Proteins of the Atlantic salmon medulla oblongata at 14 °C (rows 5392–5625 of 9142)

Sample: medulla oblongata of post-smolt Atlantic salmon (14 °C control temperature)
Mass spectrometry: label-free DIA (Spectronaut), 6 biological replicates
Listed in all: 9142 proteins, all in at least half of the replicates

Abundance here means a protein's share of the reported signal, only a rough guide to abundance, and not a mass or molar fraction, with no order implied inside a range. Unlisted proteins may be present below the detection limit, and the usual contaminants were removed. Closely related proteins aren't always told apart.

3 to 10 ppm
5'-AMP-activated protein kinase subunit gamma-1 (AAKG1); Alanine--tRNA ligase (aars2); N-acyl-aliphatic-L-amino acid amidohydrolase (acy1); Disintegrin and metalloproteinase domain-containing protein 10 (adam10); Adenylosuccinate synthetase isozyme 1 C (adss1c); A-kinase anchor protein 9 isoform X1 (akap9); Bardet-Biedl syndrome 7 protein homolog (bbs7); cysteine--tRNA ligase (cars2); Coiled-coil domain-containing protein 93 (CCD93); Complement factor I (cfi); Cytoskeleton-associated protein 5 (ckap5); Collagen alpha-1(XII) chain isoform X1 (col12a1); COMM domain-containing protein 7 (COMD7); CBP80/20-dependent translation initiation factor isoform X1 (ctif); Deoxyguanosine kinase, mitochondrial isoform X1 (dguok); Draxin-B (draxin-B); Ephrin-B2 (efnb2); Ezrin (ezr); Protein FAM151B isoform X1 (fam151b); Protein FAM192A isoform X1 (fam192a); F-box/WD repeat-containing protein 12 (fbxw12); Glucose-fructose oxidoreductase domain-containing protein 1 (gfod1); tRNA modification GTPase GTPBP3, mitochondrial isoform X1 (gtpbp3); Homogentisate 1,2-dioxygenase (hgd); Heterogeneous nuclear ribonucleoprotein U isoform X1 (hnrnpu).
Ketohexokinase isoform X1 (khk); Noelin isoform X2 (LOC100196865); Glutamine synthetase (LOC106560331); Plexin-B2-like (LOC106560979); Talin-2-like isoform X1 (LOC106561152); Asc-type amino acid transporter 1-like isoform X1 (LOC106561521); Filamin-C-like isoform X1 (LOC106561692); Tyrosine-protein kinase receptor (LOC106562076); Alpha-parvin-like (LOC106562110); Unconventional myosin-Va-like isoform X1 (LOC106562477); Transmembrane emp24 domain-containing protein 2-like isoform X1 (LOC106562632); Very-long-chain (3R)-3-hydroxyacyl-CoA dehydratase (LOC106562668); Ras-related protein Rab-11A-like (LOC106562755); Torsin (LOC106562948); AP-3 complex subunit beta (LOC106563041); E3 ubiquitin-protein ligase TRIM32-like (LOC106563269); Protein FAM98B-like isoform X2 (LOC106563406); Ribosomal protein S6 kinase (LOC106563461); Sorting nexin-12-like isoform X1 (LOC106563687); Neuronal pentraxin receptor-like (LOC106564333); V-type proton ATPase subunit a (LOC106564794); Inactive tyrosine-protein kinase 7-like (LOC106564807); Phosphofurin acidic cluster sorting protein 2-like isoform X1 (LOC106564809); Endoplasmic reticulum-Golgi intermediate compartment protein (LOC106565050); 5'-AMP-activated protein kinase subunit beta-1-like isoform X1 (LOC106565185).
Calcium/calmodulin-dependent protein kinase type 1-like (LOC106565335); SWI/SNF complex subunit SMARCC2-like isoform X1 (LOC106565517); Exportin-2 (LOC106565588); Contactin-4-like isoform X1 (LOC106565727); Rap1 GTPase-activating protein 1-like isoform X1 (LOC106565868); Monocarboxylate transporter 1-like (LOC106566331); Transmembrane 9 superfamily member (LOC106566422); Inactive dipeptidyl peptidase 10-like isoform X1 (LOC106567174); Tetratricopeptide repeat protein 1-like (LOC106567425); Transcription elongation regulator 1-like isoform X1 (LOC106567443); Glutamate receptor (LOC106567580); Potassium/sodium hyperpolarization-activated cyclic nucleotide-gated channel 1-like (LOC106568474); Eukaryotic translation initiation factor 4 gamma 1-like isoform X1 (LOC106568864); Phosphodiesterase (LOC106568947); Peroxisomal biogenesis factor 19 (LOC106569376); D-threo-3-hydroxyaspartate dehydratase-like (LOC106569720); Biogenesis of lysosome-related organelles complex 1 subunit 7 (LOC106569889); Hyccin-like isoform X1 (LOC106570580); Kinase D-interacting substrate of 220 kDa-like isoform X1 (LOC106571256); Rabenosyn-5-like (LOC106571870); Ral GTPase-activating protein subunit beta-like isoform X1 (LOC106572185); Solute carrier family 2, facilitated glucose transporter member 1-like isoform X1 (LOC106572233); DnaJ homolog subfamily C member 5-like (LOC106572876); Coiled-coil domain-containing protein 136-like isoform X1 (LOC106573051); Rab GDP dissociation inhibitor (LOC106573065).
Eukaryotic translation initiation factor 4 gamma 2-like (LOC106573141); F-actin monooxygenase (LOC106573174); FERM domain-containing protein 4A-like isoform X1 (LOC106573459); Glutamate receptor (LOC106573964); Acyl-coenzyme A thioesterase 11-like isoform X1 (LOC106574016); Septin (LOC106574278); Muscleblind-like protein 2a isoform X1 (LOC106574331); Cytoplasmic protein (LOC106574449); Neuronal membrane glycoprotein M6-b-like isoform X1 (LOC106575289); Peripheral plasma membrane protein CASK-like (LOC106575631); Coagulation factor VII-like (LOC106575751); [tau protein] kinase (LOC106576382); Protein FAM3C-like (LOC106576502); SEC23-interacting protein-like isoform X1 (LOC106576824); Nuclear valosin-containing protein-like (LOC106576956); Cell division cycle and apoptosis regulator protein 1-like isoform X1 (LOC106577249); Rho guanine nucleotide exchange factor 11-like isoform X1 (LOC106577853); Phosphorylase b kinase regulatory subunit (LOC106578056); Mitochondrial folate transporter/carrier-like (LOC106578534); SWI/SNF-related matrix-associated actin-dependent regulator of chromatin subfamily D member 3 isoform X1 (LOC106578675); Integrin alpha-X-like (LOC106579408); Phytanoyl-CoA hydroxylase-interacting protein-like (LOC106579834); Uncharacterized protein C9orf172 homolog (LOC106579889); Mothers against decapentaplegic homolog (LOC106580048); Protein prune homolog 2 (LOC106580083).
Huntingtin-interacting protein 1-like isoform X1 (LOC106580873); Glutamate receptor (LOC106581393); Poly(RC)-binding protein 3 isoform X1 (LOC106581674); HECT-type E3 ubiquitin transferase (LOC106581691); Uncharacterized protein zgc:136439 (LOC106581848); Phosphoinositide phospholipase C (LOC106582018); Signal recognition particle 14 kDa protein (LOC106582390); Ethanolamine kinase 1-like (LOC106583121); Collagen alpha-1(VII) chain-like (LOC106583145); Arf-GAP with GTPase, ANK repeat and PH domain-containing protein 1-like isoform X1 (LOC106583287); Voltage-dependent calcium channel subunit alpha-2/delta-3-like isoform X1 (LOC106583452); Copine-9-like isoform X1 (LOC106583634); Gamma-glutamyltransferase YwrD (LOC106583956); Rho GTPase-activating protein 39-like isoform X1 (LOC106584197); Inositol polyphosphate 5-phosphatase K-like isoform X1 (LOC106585266); Leucine-rich repeat LGI family member 3-like (LOC106585567); inositol-polyphosphate 5-phosphatase (LOC106585609); Complement C3-like (LOC106586139); Transmembrane protein 163 (LOC106586306); Protein dopey-2-like isoform X1 (LOC106586632); 60S ribosomal protein L8 (LOC106586796); Growth factor receptor-bound protein 2-like (LOC106587111); Protein unc-13 homolog B-like (LOC106587638); LysM and putative peptidoglycan-binding domain-containing protein 2-like (LOC106587815); Chloride intracellular channel protein 1-like (LOC106588213).
Major histocompatibility complex class I-related gene protein-like (LOC106588402); MAGUK p55 subfamily member 6-like isoform X1 (LOC106588853); Tectonin beta-propeller repeat-containing protein 1-like (LOC106589579); KH domain-containing, RNA-binding, signal transduction-associated protein 2-like isoform X1 (LOC106589783); Retinoic acid receptor responder protein 2 (LOC106590176); Cadherin-7-like isoform X1 (LOC106590195); Actin-related protein 3B-like (LOC106590428); Plasma membrane calcium-transporting ATPase 3-like (LOC106591384); Receptor-type tyrosine-protein phosphatase O-like (LOC106592011); TRPM8 channel-associated factor homolog (LOC106592294); G protein-coupled receptor kinase (LOC106592297); Complement factor I-like (LOC106592311); RNA-binding protein 12B-like (LOC106592873); Huntingtin-like (LOC106593256); Serum deprivation-response protein-like (LOC106593800); Caskin-1-like (LOC106593892); non-specific serine/threonine protein kinase (LOC106594148); IQ motif and SEC7 domain-containing protein 2-like (LOC106594785); ubiquitinyl hydrolase 1 (LOC106596382); Dipeptidyl peptidase 9-like isoform X1 (LOC106598984); Selenoprotein T (LOC106599070); Vacuolar protein sorting-associated protein 4B isoform X1 (LOC106599662); Oxysterol-binding protein (LOC106599673); adenylate cyclase (LOC106599721); Lipid phosphate phosphatase-related protein type 5-like isoform X1 (LOC106601358).
Sorting nexin (LOC106602024); Carboxypeptidase (LOC106602055); Tyrosine-protein phosphatase non-receptor type 9-like (LOC106602658); WD repeat-containing protein 44 (LOC106603103); Nucleophosmin (LOC106603211); non-specific serine/threonine protein kinase (LOC106603285); Unconventional myosin-Ic-like isoform X1 (LOC106603370); Transducin beta-like protein 2 (LOC106603440); Disks large homolog 2 isoform X1 (LOC106603804); Shootin-1 (LOC106604134); Fragile X mental retardation protein 1 homolog B-like isoform X1 (LOC106604959); Peroxisomal targeting signal 1 receptor-like isoform X1 (LOC106605093); Non-syndromic hearing impairment protein 5-like (LOC106606044); Protein FAM234B-like (LOC106607128); Ras-related protein Rab (LOC106607994); Diacylglycerol kinase (LOC106609052); Conserved oligomeric Golgi complex subunit 5 (LOC106609192); Non-muscle caldesmon-like isoform X1 (LOC106609224); Sm protein F (LOC106609479); Thyrotropin-releasing hormone-degrading ectoenzyme-like (LOC106609814); Heterogeneous nuclear ribonucleoprotein R-like isoform X1 (LOC106610675); Uncharacterized protein crybg1a isoform X1 (LOC106610761); glutaminyl-peptide cyclotransferase (LOC106610795); Fermitin family homolog 2-like isoform X1 (LOC106611119); Tetratricopeptide repeat protein 9A-like (LOC106611415).
Teneurin-3-like isoform X1 (LOC106611581); E3 ubiquitin protein ligase (LOC106611888); 60S ribosomal protein L26 (LOC106612153); High mobility group-T protein-like isoform X1 (LOC106612439); Dedicator of cytokinesis protein 10-like isoform X1 (LOC106612453); Replication protein A subunit (LOC106612933); PCTP-like protein (LOC106613220); Galectin-3-binding protein A-like (LOC106613533); Coatomer subunit epsilon (LOC106613672); Glypican-1-like (LOC106613871); Lumican isoform X1 (lum); MAP6 domain-containing protein 1 (MA6D1); DNA replication licensing factor MCM5 (MCM5); Microfibrillar-associated protein 1 (mfap1); Afadin isoform X2 (mllt4); asparagine--tRNA ligase (nars2); NADH dehydrogenase [ubiquinone] 1 alpha subcomplex assembly factor 5 (ndufaf5); Neuroligin-1 isoform X1 (nlgn1); Nucleolar protein 5A (NOL5A); Oxidation resistance protein 1 isoform X1 (oxr1); Programmed cell death protein 10 (PDC10); Peroxisomal membrane protein PEX14 (pex14); Pleckstrin homology domain-containing family A member 1 isoform X1 (pkha1); procollagen-lysine 5-dioxygenase (PLOD3); Peptidyl-prolyl cis-trans isomerase E (PPIE).
Polyglutamine-binding protein 1 (PQBP1); Ribose-phosphate pyrophosphokinase 2 (PRPS2); Protein PRRC1 (prrc1); Proteasome subunit alpha type (psma7); Ras-related protein Rab-35 isoform X1 (rab35); RalA-binding protein 1 (ralbp1); arginine--tRNA ligase (rars2); non-specific serine/threonine protein kinase (rock2); DNA-directed RNA polymerases I, II, and III subunit RPABC3 (RPAB3); Ribosomal protein L19 (rpl19); 60S ribosomal protein L35 (rpl35); Ribonuclease P protein subunit p30 isoform X1 (rpp30); Protein SAAL1 isoform X1 (saal1); Sarcosine dehydrogenase, mitochondrial (sardh); Secretory carrier-associated membrane protein (scamp1); Serpin H1 (SERPH); Graves disease carrier protein (slc25a16); Transporter (slc6a1); U1 small nuclear ribonucleoprotein A (SNRPA); Sorting nexin-25 isoform X1 (snx25); Signal peptidase complex subunit 2 (SPCS2); Maspardin (spg21); Protein SERAC1 isoform X1 (SRAC1); Signal recognition particle 54 kDa protein (SRP54); StAR-related lipid transfer protein 4 (stard4).
Signal transducer and activator of transcription (STAT1); Synaptoporin (synpr); Microtubule-associated protein (tau); Tripeptidyl-peptidase 1 (TPP1); Probable UPF0334 kinase-like protein C1orf57 (U334); Vesicle transport protein USE1 (use1); Vacuolar protein sorting-associated protein 26B (vps26b); Williams-Beuren syndrome chromosomal region 16 protein isoform X1 (wbscr16); WD repeat-containing protein 92 isoform X1 (wdr92).